Title: RpS3, Small ribosomal subunit protein uS3 in Drosophila melanogaster

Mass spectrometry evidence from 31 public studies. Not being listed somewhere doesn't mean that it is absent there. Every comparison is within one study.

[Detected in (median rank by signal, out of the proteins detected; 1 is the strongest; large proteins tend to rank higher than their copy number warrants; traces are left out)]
S2 cells: no. 23 of 1400 (1 study)
male accessory gland: no. 37 of 1500 (1 study)
prepupa: no. 85 of 6900 (1 study)
S2 cells (Drosophila melanogaster with Cricket paralysis virus): no. 28 of 750 (2 studies, 25 to 32)
embryo: no. 50 of 1600 (1 study)
larva: no. 90 of 5100 (2 studies, 36 to 140)
testis: no. 97 of 5700 (1 study)
S2R+ cells: no. 100 of 4200 (1 study)
trachea: no. 42 of 700 (1 study)
midgut: no. 120 of 1400 (3 studies, 57 to 170)
flight muscle: no. 150 of 2200 (1 study)
whole body: no. 170 of 2500 (4 studies, 60 to 260)
head: no. 240 of 4600 (4 studies, 30 to 700)
preblastoderm embryo extract: no. 180 of 2500 (1 study)
female reproductive tract: no. 170 of 1700 (1 study)

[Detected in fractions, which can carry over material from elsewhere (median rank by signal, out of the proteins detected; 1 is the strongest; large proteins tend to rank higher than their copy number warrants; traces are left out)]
S2 cells, lipid droplets: no. 21 of 4100 (1 study)
embryo, nuclear matrix: no. 12 of 1300 (1 study)
embryo, nucleus: no. 38 of 3600 (1 study)
L2-4 cells, cytoplasm: no. 42 of 3300 (1 study)
L2-4 cells, soluble nuclear extract: no. 50 of 3800 (1 study)
L2-4 cells, membranes: no. 70 of 3900 (1 study)
ovarian somatic cells, chromatin: no. 38 of 690 (1 study)
L2-4 cells, final pellet: no. 88 of 3300 (1 study)
L2-4 cells, chromatin: no. 92 of 3400 (1 study)
brain, mitochondria: no. 160 of 2000 (1 study)
Kc167 cells, nucleus: no. 330 of 3600 (1 study)

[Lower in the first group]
P. entomophila infection (16 h) vs uninfected, in dissected guts of adult male Drosophila melanogaster: 1.6-fold (n=5)
P. entomophila infection (16 h) vs uninfected, in dissected guts of adult female Drosophila melanogaster: 1.6-fold (n=5)

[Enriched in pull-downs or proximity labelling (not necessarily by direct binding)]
GFP-Aub pull-down in oskar mutant embryos vs GFP alone, in anti-GFP pull-downs from 0-2 h Drosophila melanogaster embryos expressing cytoplasmic GFP: 2.5-fold (n=4)
NTAP-Ph pull-down vs mock pull-down, in anti-protein A pull-downs from cryo-milled Drosophila melanogaster embryos: 2.5-fold (n=3)

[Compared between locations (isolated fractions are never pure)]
jump muscle vs flight muscle, in Drosophila melanogaster: 1.5-fold lower (n=2)